# GAPD – glyceraldehyde-3-phosphate dehydrogenase (phosphorylating), Homo sapiens

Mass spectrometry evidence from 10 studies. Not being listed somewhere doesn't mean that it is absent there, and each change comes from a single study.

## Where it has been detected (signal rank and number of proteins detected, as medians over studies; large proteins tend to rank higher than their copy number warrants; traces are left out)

EBC-1 cells [no. 2 of 7100 (1 study)]
HEL cells [no. 3 of 5500 (1 study)]
interventricular septum [no. 22 of 5400 (1 study)]
thrombus [no. 23 of 2300 (1 study)]
kidney organoids [no. 850 of 4200 (1 study)]
gingival fibroblasts (Homo sapiens with Human alphaherpesvirus 1) [no. 1600 of 5200 (1 study)]
liver microtissues [no. 840 of 1300 (1 study)]
U-87 MG cells [no. 2800 of 7400 (1 study)]
GAMG cells [no. 2900 of 7400 (1 study)]
HaCaT cells [no. 3400 of 8400 (1 study)]
RKO cells [no. 3500 of 7400 (1 study)]
PC-3 cells [no. 3800 of 7500 (1 study)]
A549 cells [no. 4100 of 8200 (1 study)]
HEK293 cells [no. 4800 of 8200 (1 study)]

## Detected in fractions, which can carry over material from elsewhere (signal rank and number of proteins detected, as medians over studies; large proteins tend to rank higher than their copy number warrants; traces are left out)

A549 cells, late endosomes (Homo sapiens with Influenza A virus) [no. 1 of 7200 (1 study)]
A549 cells, early endosomes (Homo sapiens with Influenza A virus) [no. 2 of 7400 (1 study)]

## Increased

human gingival fibroblasts cultured in vitro | HSV-1 infection 48 h vs 0 h | 2× (n=3)

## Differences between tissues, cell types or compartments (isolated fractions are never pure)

Homo sapiens A549 cells | late vs early endosomes, infected without amphotericin B | 5.1× higher (n=3)
laser-microdissected formalin-fixed paraffin-embedded lung sections from people with idiopathic pulmonary fibrosis | blood vessels vs alveoli | 2.2× higher (n=3)